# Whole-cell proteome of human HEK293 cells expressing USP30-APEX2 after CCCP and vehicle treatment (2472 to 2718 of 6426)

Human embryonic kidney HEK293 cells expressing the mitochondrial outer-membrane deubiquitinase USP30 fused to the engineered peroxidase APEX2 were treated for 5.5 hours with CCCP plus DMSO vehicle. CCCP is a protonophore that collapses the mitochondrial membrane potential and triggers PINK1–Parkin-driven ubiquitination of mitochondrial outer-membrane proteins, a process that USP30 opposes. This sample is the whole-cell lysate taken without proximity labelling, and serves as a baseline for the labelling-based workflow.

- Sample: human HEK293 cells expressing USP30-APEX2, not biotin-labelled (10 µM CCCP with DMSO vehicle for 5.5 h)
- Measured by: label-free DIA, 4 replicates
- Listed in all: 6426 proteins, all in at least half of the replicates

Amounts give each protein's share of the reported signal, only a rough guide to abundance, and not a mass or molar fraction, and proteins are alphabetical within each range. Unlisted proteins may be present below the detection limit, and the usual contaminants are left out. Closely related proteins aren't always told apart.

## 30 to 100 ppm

| gene | accession | name |
| --- | --- | --- |
| AAMP | Q13685 | Angio-associated migratory cell protein |
| ABCC1 | P33527 | Multidrug resistance-associated protein 1 |
| ABCF3 | Q9NUQ8 | ATP-binding cassette sub-family F member 3 |
| ACAA1 | P09110 | 3-ketoacyl-CoA thiolase, peroxisomal |
| ACOT9 | Q9Y305 | Acyl-coenzyme A thioesterase 9, mitochondrial |
| ACOX1 | Q15067 | Peroxisomal acyl-coenzyme A oxidase 1 |
| ACSF3 | Q4G176 | Malonate--CoA ligase ACSF3, mitochondrial |
| AFDN | P55196 | Afadin |
| AGFG1 | P52594 | Arf-GAP domain and FG repeat-containing protein 1 |
| AKAP8L | Q9ULX6 | A-kinase anchor protein 8-like |
| AKT1S1 | Q96B36 | Proline-rich AKT1 substrate 1 |
| ALDH16A1 | Q8IZ83 | Aldehyde dehydrogenase family 16 member A1 |
| ALDH6A1 | Q02252 | Methylmalonate-semialdehyde/malonate-semialdehyde dehydrogenase [acylating], mitochondrial |
| ALKBH5 | Q6P6C2 | RNA demethylase ALKBH5 |
| ANAPC7 | Q9UJX3 | Anaphase-promoting complex subunit 7 |
| AP1S2 | P56377 | AP-1 complex subunit sigma-2 |
| AP3M1 | Q9Y2T2 | AP-3 complex subunit mu-1 |
| AP3S2 | P59780 | AP-3 complex subunit sigma-2 |
| ARF6 | P62330 | ADP-ribosylation factor 6 |
| ARID1A | O14497 | AT-rich interactive domain-containing protein 1A |
| ASAH1 | Q13510 | Acid ceramidase |
| ASH2L | Q9UBL3 | Set1/Ash2 histone methyltransferase complex subunit ASH2 |
| ASPSCR1 | Q9BZE9 | Tether containing UBX domain for GLUT4 |
| ATAD2 | Q6PL18 | ATPase family AAA domain-containing protein 2 |
| ATXN2 | Q99700 | Ataxin-2 |
| AURKAIP1 | Q9NWT8 | Small ribosomal subunit protein mS38 |
| B4GAT1 | O43505 | Beta-1,4-glucuronyltransferase 1 |
| BDH2 | Q9BUT1 | Dehydrogenase/reductase SDR family member 6 |
| BIRC6 | Q9NR09 | Dual E2 ubiquitin-conjugating enzyme/E3 ubiquitin-protein ligase BIRC6 |
| BOP1 | Q14137 | Ribosome biogenesis protein BOP1 |
| BRAT1 | Q6PJG6 | Integrator complex assembly factor BRAT1 |
| C17orf75 | Q9HAS0 | Protein Njmu-R1 |
| CARS2 | Q9HA77 | Probable cysteine--tRNA ligase, mitochondrial |
| CASK | O14936 | Peripheral plasma membrane protein CASK |
| CASP7 | P55210 | Caspase-7 |
| CCNK | O75909 | Cyclin-K |
| CD276 | Q5ZPR3 | CD276 antigen |
| CDC23 | Q9UJX2 | Cell division cycle protein 23 homolog |
| CDC27 | P30260 | Cell division cycle protein 27 homolog |
| CERT1 | Q9Y5P4 | Ceramide transfer protein |
| CHMP3 | Q9Y3E7 | Charged multivesicular body protein 3 |
| CHUK | O15111 | Inhibitor of nuclear factor kappa-B kinase subunit alpha |
| CLPTM1 | O96005 | Putative lipid scramblase CLPTM1 |
| CLPX | O76031 | ATP-dependent clpX-like chaperone, mitochondrial |
| CMSS1 | Q9BQ75 | Protein CMSS1 |
| COIL | P38432 | Coilin |
| COQ8A | Q8NI60 | Atypical kinase COQ8A, mitochondrial |
| COX6B1 | P14854 | Cytochrome c oxidase subunit 6B1 |
| CPPED1 | Q9BRF8 | Serine/threonine-protein phosphatase CPPED1 |
| CPSF2 | Q9P2I0 | Cleavage and polyadenylation specificity factor subunit 2 |
| CPT2 | P23786 | Carnitine O-palmitoyltransferase 2, mitochondrial |
| CSTF1 | Q05048 | Cleavage stimulation factor subunit 1 |
| CTR9 | Q6PD62 | RNA polymerase-associated protein CTR9 homolog |
| CYFIP1 | Q7L576 | Cytoplasmic FMR1-interacting protein 1 |
| DCAF1 | Q9Y4B6 | DDB1- and CUL4-associated factor 1 |
| DCPS | Q96C86 | m7GpppX diphosphatase |
| DHPS | P49366 | Deoxyhypusine synthase |
| DIMT1 | Q9UNQ2 | Dimethyladenosine transferase |
| DNAJB6 | O75190 | DnaJ homolog subfamily B member 6 |
| DNAJC17 | Q9NVM6 | DnaJ homolog subfamily C member 17 |
| DNTTIP2 | Q5QJE6 | Deoxynucleotidyltransferase terminal-interacting protein 2 |
| DSP | P15924 | Desmoplakin |
| DTNA | Q9Y4J8 | Dystrobrevin alpha |
| DYNC1LI2 | O43237 | Cytoplasmic dynein 1 light intermediate chain 2 |
| DYNLT1 | P63172 | Dynein light chain Tctex-type 1 |
| ECD | O95905 | Protein ecdysoneless homolog |
| EFL1 | Q7Z2Z2 | Elongation factor-like GTPase 1 |
| ELMOD2 | Q8IZ81 | ELMO domain-containing protein 2 |
| ELP2 | Q6IA86 | Elongator complex protein 2 |
| EMC8 | O43402 | ER membrane protein complex subunit 8 |
| EPS15 | P42566 | Epidermal growth factor receptor substrate 15 |
| FAH | P16930 | Fumarylacetoacetase |
| FAM120A | Q9NZB2 | Constitutive coactivator of PPAR-gamma-like protein 1 |
| FAM136A | Q96C01 | Protein FAM136A |
| FBXO22 | Q8NEZ5 | F-box only protein 22 |
| FLII | Q13045 | Protein flightless-1 homolog |
| FSD1 | Q9BTV5 | Fibronectin type III and SPRY domain-containing protein 1 |
| GALM | Q96C23 | Galactose mutarotase |
| GCC1 | Q96CN9 | GRIP and coiled-coil domain-containing protein 1 |
| GCDH | Q92947 | Glutaryl-CoA dehydrogenase, mitochondrial |
| GEMIN2 | O14893 | Gem-associated protein 2 |
| GEMIN6 | Q8WXD5 | Gem-associated protein 6 |
| GEMIN8 | Q9NWZ8 | Gem-associated protein 8 |
| GGA1 | Q9UJY5 | ADP-ribosylation factor-binding protein GGA1 |
| GINS1 | Q14691 | DNA replication complex GINS protein PSF1 |
| GINS2 | Q9Y248 | DNA replication complex GINS protein PSF2 |
| GINS3 | Q9BRX5 | DNA replication complex GINS protein PSF3 |
| GINS4 | Q9BRT9 | DNA replication complex GINS protein SLD5 |
| GK | P32189 | Glycerol kinase |
| GLG1 | Q92896 | Golgi apparatus protein 1 |
| GLRX5 | Q86SX6 | Glutaredoxin-related protein 5, mitochondrial |
| GMPR2 | Q9P2T1 | GMP reductase 2 |
| GNB1L | Q9BYB4 | Guanine nucleotide-binding protein subunit beta-like protein 1 |
| GNG12 | Q9UBI6 | Guanine nucleotide-binding protein G(I)/G(S)/G(O) subunit gamma-12 |
| GTF2B | Q00403 | Transcription initiation factor IIB |
| GTF3C5 | Q9Y5Q8 | General transcription factor 3C polypeptide 5 |
| HMGA2 | P52926 | High mobility group protein HMGI-C |
| HPDL | Q96IR7 | 4-hydroxyphenylpyruvate dioxygenase-like protein |
| HRAS | P01112 | GTPase HRas |
| HSDL2 | Q6YN16 | Hydroxysteroid dehydrogenase-like protein 2 |
| IFIT5 | Q13325 | Interferon-induced protein with tetratricopeptide repeats 5 |
| JAGN1 | Q8N5M9 | Protein jagunal homolog 1 |
| JAM3 | Q9BX67 | Junctional adhesion molecule C |
| JUP | P14923 | Junction plakoglobin |
| KIAA1143 | Q96AT1 | Uncharacterized protein KIAA1143 |
| KPNA4 | O00629 | Importin subunit alpha-3 |
| KRI1 | Q8N9T8 | Protein KRI1 homolog |
| LAMTOR4 | Q0VGL1 | Ragulator complex protein LAMTOR4 |
| LCLAT1 | Q6UWP7 | Lysocardiolipin acyltransferase 1 |
| LIG1 | P18858 | DNA ligase 1 |
| LIN28B | Q6ZN17 | Protein lin-28 homolog B |
| LTN1 | O94822 | E3 ubiquitin-protein ligase listerin |
| LXN | Q9BS40 | Latexin |
| LZIC | Q8WZA0 | Protein LZIC |
| MAP1S | Q66K74 | Microtubule-associated protein 1S |
| MAP2K4 | P45985 | Dual specificity mitogen-activated protein kinase kinase 4 |
| MGA | Q8IWI9 | MAX gene-associated protein |
| MLYCD | O95822 | Malonyl-CoA decarboxylase, mitochondrial |
| MMTAG2 | Q9BU76 | Multiple myeloma tumor-associated protein 2 |
| MOV10 | Q9HCE1 | Helicase MOV-10 |
| MRPL1 | Q9BYD6 | Large ribosomal subunit protein uL1m |
| MRPL13 | Q9BYD1 | Large ribosomal subunit protein uL13m |
| MRPL16 | Q9NX20 | Large ribosomal subunit protein uL16m |
| MRPL21 | Q7Z2W9 | Large ribosomal subunit protein bL21m |
| MRPS25 | P82663 | Small ribosomal subunit protein mS25 |
| MSH3 | P20585 | DNA mismatch repair protein Msh3 |
| MSI1 | O43347 | RNA-binding protein Musashi homolog 1 |
| MT-CO1 | P00395 | Cytochrome c oxidase subunit 1 |
| MTA1 | Q13330 | Metastasis-associated protein MTA1 |
| MXRA7 | P84157 | Matrix-remodeling-associated protein 7 |
| MYH14 | Q7Z406 | Myosin-14 |
| NAA16 | Q6N069 | N-alpha-acetyltransferase 16, NatA auxiliary subunit |
| NAB1 | Q13506 | NGFI-A-binding protein 1 |
| NCAPG | Q9BPX3 | Condensin complex subunit 3 |
| NCAPG2 | Q86XI2 | Condensin-2 complex subunit G2 |
| NCBP3 | Q53F19 | Nuclear cap-binding protein subunit 3 |
| NCDN | Q9UBB6 | Neurochondrin |
| NDC1 | Q9BTX1 | Nucleoporin NDC1 |
| NELFCD | Q8IXH7 | Negative elongation factor C/D |
| NEMP1 | O14524 | Nuclear envelope integral membrane protein 1 |
| NFS1 | Q9Y697 | Cysteine desulfurase |
| NIBAN2 | Q96TA1 | Protein Niban 2 |
| NOL6 | Q9H6R4 | Nucleolar protein 6 |
| NQO2 | P16083 | Ribosyldihydronicotinamide dehydrogenase [quinone] |
| NR2F2 | P24468 | COUP transcription factor 2 |
| NT5C2 | P49902 | Cytosolic purine 5'-nucleotidase |
| NUDT19 | A8MXV4 | Acyl-coenzyme A diphosphatase NUDT19 |
| NUP62 | P37198 | Nuclear pore glycoprotein p62 |
| OGFOD1 | Q8N543 | Prolyl 3-hydroxylase OGFOD1 |
| OGT | O15294 | UDP-N-acetylglucosamine--peptide N-acetylglucosaminyltransferase 110 kDa subunit |
| OSTF1 | Q92882 | Osteoclast-stimulating factor 1 |
| P3H3 | Q8IVL6 | Prolyl 3-hydroxylase 3 |
| PAXBP1 | Q9Y5B6 | PAX3- and PAX7-binding protein 1 |
| PAXX | Q9BUH6 | Protein PAXX |
| PBRM1 | Q86U86 | Protein polybromo-1 |
| PCYT1A | P49585 | Choline-phosphate cytidylyltransferase A |
| PDK3 | Q15120 | [Pyruvate dehydrogenase (acetyl-transferring)] kinase isozyme 3, mitochondrial |
| PEA15 | Q15121 | Astrocytic phosphoprotein PEA-15 |
| PEG10 | Q86TG7 | Retrotransposon-derived protein PEG10 |
| PFDN5 | Q99471 | Prefoldin subunit 5 |
| PI4K2A | Q9BTU6 | Phosphatidylinositol 4-kinase type 2-alpha |
| PIKFYVE | Q9Y2I7 | 1-phosphatidylinositol 3-phosphate 5-kinase |
| PITHD1 | Q9GZP4 | PITH domain-containing protein 1 |
| PLAA | Q9Y263 | Phospholipase A-2-activating protein |
| PLEKHA5 | Q9HAU0 | Pleckstrin homology domain-containing family A member 5 |
| PLS1 | Q14651 | Plastin-1 |
| PODXL | O00592 | Podocalyxin |
| POLR1E | Q9GZS1 | DNA-directed RNA polymerase I subunit RPA49 |
| POLR1G | O15446 | DNA-directed RNA polymerase I subunit RPA34 |
| PPIL4 | Q8WUA2 | Peptidyl-prolyl cis-trans isomerase-like 4 |
| PPP1R14C | Q8TAE6 | Protein phosphatase 1 regulatory subunit 14C |
| PPP4R2 | Q9NY27 | Serine/threonine-protein phosphatase 4 regulatory subunit 2 |
| PRPF38A | Q8NAV1 | Pre-mRNA-splicing factor 38A |
| PRPSAP1 | Q14558 | Phosphoribosyl pyrophosphate synthase-associated protein 1 |
| PSME4 | Q14997 | Proteasome activator complex subunit 4 |
| PTDSS2 | Q9BVG9 | Phosphatidylserine synthase 2 |
| PTP4A1 | Q93096 | Protein tyrosine phosphatase type IVA 1 |
| PUM3 | Q15397 | Pumilio homolog 3 |
| PURB | Q96QR8 | Transcriptional regulator protein Pur-beta |
| PUS7 | Q96PZ0 | Pseudouridylate synthase 7 homolog |
| RAB13 | P51153 | Ras-related protein Rab-13 |
| RABIF | P47224 | Guanine nucleotide exchange factor MSS4 |
| RALBP1 | Q15311 | RalA-binding protein 1 |
| RBM20 | Q5T481 | RNA-binding protein 20 |
| RCOR1 | Q9UKL0 | REST corepressor 1 |
| RFC1 | P35251 | Replication factor C subunit 1 |
| RHOT2 | Q8IXI1 | Mitochondrial Rho GTPase 2 |
| RMDN3 | Q96TC7 | Regulator of microtubule dynamics protein 3 |
| RNF20 | Q5VTR2 | E3 ubiquitin-protein ligase BRE1A |
| RNF25 | Q96BH1 | E3 ubiquitin-protein ligase RNF25 |
| ROCK2 | O75116 | Rho-associated protein kinase 2 |
| RPP38 | P78345 | Ribonuclease P protein subunit p38 |
| RRAGA | Q7L523 | Ras-related GTP-binding protein A |
| RRP9 | O43818 | U3 small nucleolar RNA-interacting protein 2 |
| RSRC1 | Q96IZ7 | Serine/Arginine-related protein 53 |
| SBF1 | O95248 | Myotubularin-related protein 5 |
| SCAF4 | O95104 | SR-related and CTD-associated factor 4 |
| SCAMP2 | O15127 | Secretory carrier-associated membrane protein 2 |
| SCFD1 | Q8WVM8 | Sec1 family domain-containing protein 1 |
| SCML2 | Q9UQR0 | Sex comb on midleg-like protein 2 |
| SDF2 | Q99470 | Stromal cell-derived factor 2 |
| SEPTIN8 | Q92599 | Septin-8 |
| SKIC3 | Q6PGP7 | Superkiller complex protein 3 |
| SLC35A4 | L0R6Q1 | SLC35A4 upstream open reading frame protein |
| SMAD4 | Q13485 | Mothers against decapentaplegic homolog 4 |
| SMARCA1 | P28370 | SWI/SNF-related matrix-associated actin-dependent regulator of chromatin subfamily A member 1 |
| SMARCB1 | Q12824 | SWI/SNF-related matrix-associated actin-dependent regulator of chromatin subfamily B member 1 |
| SNTB2 | Q13425 | Beta-2-syntrophin |
| SRA1 | Q9HD15 | Steroid receptor RNA activator 1 |
| STAM | Q92783 | Signal transducing adapter molecule 1 |
| STAT1 | P42224 | Signal transducer and activator of transcription 1-alpha/beta |
| STIM1 | Q13586 | Stromal interaction molecule 1 |
| STK24 | Q9Y6E0 | Serine/threonine-protein kinase 24 |
| STK39 | Q9UEW8 | STE20/SPS1-related proline-alanine-rich protein kinase |
| SUN1 | O94901 | SUN domain-containing protein 1 |
| TACO1 | Q9BSH4 | Translational activator of cytochrome c oxidase 1 |
| TBCC | Q15814 | Tubulin-specific chaperone C |
| THUMPD3 | Q9BV44 | tRNA (guanine(6)-N(2))-methyltransferase THUMP3 |
| TKFC | Q3LXA3 | Triokinase/FMN cyclase |
| TMA16 | Q96EY4 | Translation machinery-associated protein 16 |
| TMEM11 | P17152 | Transmembrane protein 11, mitochondrial |
| TMEM14C | Q9P0S9 | Transmembrane protein 14C |
| TMEM230 | Q96A57 | Transmembrane protein 230 |
| TRIM65 | Q6PJ69 | E3 ubiquitin-protein ligase TRIM65 |
| TRMT1L | Q7Z2T5 | tRNA (guanine(27)-N(2))-dimethyltransferase |
| TRUB1 | Q8WWH5 | Pseudouridylate synthase TRUB1 |
| TUBGCP4 | Q9UGJ1 | Gamma-tubulin complex component 4 |
| UBE2C | O00762 | Ubiquitin-conjugating enzyme E2 C |
| UQCC1 | Q9NVA1 | Ubiquinol-cytochrome c reductase complex assembly factor 1 |
| USP15 | Q9Y4E8 | Ubiquitin carboxyl-terminal hydrolase 15 |
| USP24 | Q9UPU5 | Ubiquitin carboxyl-terminal hydrolase 24 |
| UTP14A | Q9BVJ6 | U3 small nucleolar RNA-associated protein 14 homolog A |
| UTP15 | Q8TED0 | U3 small nucleolar RNA-associated protein 15 homolog |
| UTP18 | Q9Y5J1 | U3 small nucleolar RNA-associated protein 18 homolog |
| UTP20 | O75691 | Small subunit processome component 20 homolog |
| UTP25 | Q68CQ4 | U3 small nucleolar RNA-associated protein 25 homolog |
| VPS18 | Q9P253 | Vacuolar protein sorting-associated protein 18 homolog |
| WASHC5 | Q12768 | WASH complex subunit 5 |
| WASL | O00401 | Actin nucleation-promoting factor WASL |
| WDR3 | Q9UNX4 | WD repeat-containing protein 3 |
| YLPM1 | P49750 | YLP motif-containing protein 1 |
| YME1L1 | Q96TA2 | ATP-dependent zinc metalloprotease YME1L1 |
| YY1 | P25490 | Transcriptional repressor protein YY1 |
| ZC3H4 | Q9UPT8 | Zinc finger CCCH domain-containing protein 4 |
| ZCCHC8 | Q6NZY4 | Zinc finger CCHC domain-containing protein 8 |
| ZMAT2 | Q96NC0 | Zinc finger matrin-type protein 2 |
| ZNF512B | Q96KM6 | Zinc finger protein 512B |